PE 40:3

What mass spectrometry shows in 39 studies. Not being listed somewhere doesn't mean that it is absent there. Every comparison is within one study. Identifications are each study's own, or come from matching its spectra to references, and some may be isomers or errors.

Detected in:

- liver (Mus musculus) — 5 studies
- sciatic nerve (Mus musculus) — 3 studies
- cerebral cortex (Mus musculus) — 3 studies
- blood plasma (Homo sapiens) — 2 studies
- Huh-7 Lok cells (Homo sapiens) — 2 studies
- ear skin (Mus musculus) — 2 studies
- kidney (Mus musculus) — 2 studies
- basal ganglia (Mus musculus) — 2 studies
- cerebellum (Mus musculus) — 2 studies
- hippocampus (Mus musculus) — 2 studies
- hypothalamus (Mus musculus) — 2 studies
- medulla (Mus musculus) — 2 studies
- midbrain (Mus musculus) — 2 studies
- olfactory bulb (Mus musculus) — 2 studies
- pons (Mus musculus) — 2 studies
- thalamus (Mus musculus) — 2 studies
- right ventricle (Ovis aries) — 2 studies
- leaf (Arabidopsis thaliana) — 1 study
- root (Arabidopsis thaliana) — 1 study
- Huh7 cells (Homo sapiens) — 1 study
- subcutaneous adipose tissue (Homo sapiens) — 1 study
- GSC 8-11 cells (Homo sapiens) — 1 study
- skeletal muscle (Homo sapiens) — 1 study
- muscle (Homo sapiens) — 1 study
- BT-549 cells (Homo sapiens) — 1 study
- prostate (Homo sapiens) — 1 study
- 22Rv1 cells (Homo sapiens) — 1 study
- hepatocytes (Homo sapiens) — 1 study
- brain organoids (Homo sapiens) — 1 study
- frontal cortex (Homo sapiens) — 1 study
- adrenal gland (Mus musculus) — 1 study
- brown adipose tissue (Mus musculus) — 1 study
- small intestine (Mus musculus) — 1 study
- retina (Mus musculus) — 1 study
- blood plasma (Mus musculus) — 1 study
- dorsal root ganglion (Mus musculus) — 1 study
- epididymal adipose tissue (Mus musculus) — 1 study
- skeletal muscle (Mus musculus) — 1 study
- entorhinal cortex (Mus musculus) — 1 study
- primary visual cortex (Mus musculus) — 1 study
- CH12 cells (Mus musculus) — 1 study
- lung (Mus musculus) — 1 study
- lung (Mus musculus with Mycobacterium tuberculosis) — 1 study
- brain (Mus musculus) — 1 study
- spinal cord (Mus musculus) — 1 study
- heart (Mus musculus) — 1 study
- mPDAC1 cells (Mus musculus) — 1 study
- pancreatic cancer cells (Mus musculus) — 1 study
- blood plasma (Rattus norvegicus) — 1 study
- distal colon (Rattus norvegicus) — 1 study
- colon (Rattus norvegicus) — 1 study
- intestinal neoplasm (Rattus norvegicus) — 1 study
- cultured cells (Trypanosoma brucei brucei) — 1 study

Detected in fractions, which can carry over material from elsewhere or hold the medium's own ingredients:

- frontal cortex, extracellular vesicles (Homo sapiens) — 1 study
- skeletal muscle, mitochondria (Mus musculus) — 1 study

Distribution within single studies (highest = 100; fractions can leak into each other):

- Mus musculus: hypothalamus 100, thalamus 82, pons 82, midbrain 75, down to cerebellum 44

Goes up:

- Spade vs wild type at 10 weeks, in ear skin of mice at 10 weeks of age: 1.9x (n=3)
- CHCHD10 S55L mutant vs wild type, both on control diet, in heart of 75-day-old mice: 2x (n=8)
- lipid-depleted vs lipid-replete serum, in RPMI, in KrasG12D; Trp53-null mouse pancreatic ductal adenocarcinoma cells (mPDAC1) cultured in RPMI-1640: 2.3x (n=3)

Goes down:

- 1 month vs baseline on the South Beach diet, in plasma of obese postmenopausal breast cancer survivors on the South Beach diet weight-loss program: 2x (n=10)
- fish oil vs control, in colon of rats: 2.2x (n=3)
- fish oil vs no fish oil, both with AOM, in colon of rats: 2.1x (n=3)
- fish oil vs no fish oil, without tumor, in distal colon of rats: 1.8x (n=3)
- high fat diet vs control diet, in CHCHD10 S55L heterozygous mice, in heart of 75-day-old mice: 2.1x (n=8)
- fatty acid-enriched medium vs untreated, in cultured primary human hepatocytes: 1.8x (n=4)
- aged (112 weeks) vs young (8 weeks), in femoral muscle of male C57BL/6J mice: 1.6x (n=5)
- Cre-positive (Myrf loss) vs Cre-negative, 12 weeks after tamoxifen, in spinal cord of Plp1-iCKO-Myrf mice: 3.9x (n=5)
- Cre-positive (Myrf loss) vs Cre-negative, 18 weeks after tamoxifen, in spinal cord of Plp1-iCKO-Myrf mice: 2.8x (n=8)
- Cre-positive (Myrf loss) vs Cre-negative, 24 weeks after tamoxifen, in spinal cord of Plp1-iCKO-Myrf mice: 2.3x (n=3)

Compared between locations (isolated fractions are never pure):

- cerebellum vs cerebral cortex, in brain regions of 92-week-old wild-type C57BL/6N mice: 1.6x lower (n=16)